**Intermediate filament protein ifd-1 (ifd-1), Caenorhabditis elegans**

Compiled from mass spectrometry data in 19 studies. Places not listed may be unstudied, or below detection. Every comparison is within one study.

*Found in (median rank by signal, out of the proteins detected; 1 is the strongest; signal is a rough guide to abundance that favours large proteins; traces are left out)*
whole body (Caenorhabditis elegans with Salmonella enterica)  no. 85 of 320 (1 study)
intestine  no. 440 of 2100 (1 study)
young adult  no. 780 of 5200 (2 studies, 320 to 1200)
whole animal  no. 1100 of 5000 (3 studies, 920 to 1400)
L4 larva  no. 1300 of 3800 (2 studies, 1100 to 1400)
whole organism  no. 1300 of 3800 (5 studies, 1200 to 2400)
whole body  no. 1500 of 5100 (6 studies, 65 to 2500)

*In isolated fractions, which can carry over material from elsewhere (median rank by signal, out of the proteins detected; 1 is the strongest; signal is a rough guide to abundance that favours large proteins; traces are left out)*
whole animal, insoluble fraction  no. 620 of 3900 (1 study)

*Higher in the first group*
200 µg/mL silica nanoparticles vs water mock control, in whole 4-day-old adult Caenorhabditis elegans EG1285 unc-47p::GFP GABAergic reporter worms: 2x (n=6)

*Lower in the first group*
day 5 vs day 1 of adulthood, wild type, in whole adult C. elegans worms: 3.8x (n=4)
day 15 vs day 1 of adulthood, wild type, in whole adult C. elegans worms: 2.5x (n=4)

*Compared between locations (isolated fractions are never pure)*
gonad vs intestine, single-worm tissue, in Caenorhabditis elegans: quantified only in intestine, 1 worm (n=6)
gonad vs intestine, tissue pooled from five worms, in Caenorhabditis elegans: quantified only in intestine, 5 worms (n=4)